Bos taurus Fibromodulin (FMOD)

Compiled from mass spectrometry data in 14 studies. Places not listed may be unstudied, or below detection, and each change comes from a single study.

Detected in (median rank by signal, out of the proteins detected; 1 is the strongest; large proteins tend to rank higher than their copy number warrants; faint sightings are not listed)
- long bone  #32 of 90 (1 study)
- blood serum  #110 of 400 (1 study)
- rumen wall  #190 of 560 (1 study)
- skeletal muscle  #250 of 940 (1 study)
- vitreous humor  #340 of 1200 (1 study)
- corpus luteum  #670 of 1700 (1 study)
- rumen epithelium  #1000 of 3000 (1 study)
- testis  #1300 of 4400 (1 study)
- submandibular gland  #1300 of 3100 (1 study)
- arcuate nucleus  #2100 of 4300 (1 study)
- myoblasts  #2600 of 4800 (1 study)

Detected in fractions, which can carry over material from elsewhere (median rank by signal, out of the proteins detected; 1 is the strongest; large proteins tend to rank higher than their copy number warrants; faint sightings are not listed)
- ovarian medulla, decellularized extracellular matrix  #15 of 2200 (1 study)
- articular cartilage, culture medium  #7 of 470 (1 study)
- ovarian cortex, decellularized extracellular matrix  #23 of 1900 (1 study)
- endometrium, decellularized extracellular matrix  #68 of 1900 (1 study)
- bone, guanidine HCl extract  #48 of 620 (1 study)
- oviduct, decellularized extracellular matrix  #100 of 2500 (1 study)
- bone, hydroxylamine extract  #51 of 410 (1 study)
- bone, hydroxylamine extract of residue  #87 of 290 (1 study)
- vitreous humor, extracellular vesicles  #250 of 970 (1 study)

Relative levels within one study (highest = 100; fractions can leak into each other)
- ovarian medulla decellularized extracellular matrix 100, ovarian cortex decellularized extracellular matrix 53, endometrium decellularized extracellular matrix 10, oviduct decellularized extracellular matrix 9

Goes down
- TNFα/IL-6/sIL-6R cytokines vs untreated [culture medium of knee articular cartilage explants from 1-2-week-old calves]: 2.3× (n=3)
- dexamethasone vs untreated [culture medium of knee articular cartilage explants from 1-2-week-old calves]: 2.2× (n=3)

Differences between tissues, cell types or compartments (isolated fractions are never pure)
- ovarian cortex vs ovarian medulla [Bos taurus decellularized extracellular matrix]: 1.8× lower (n=10)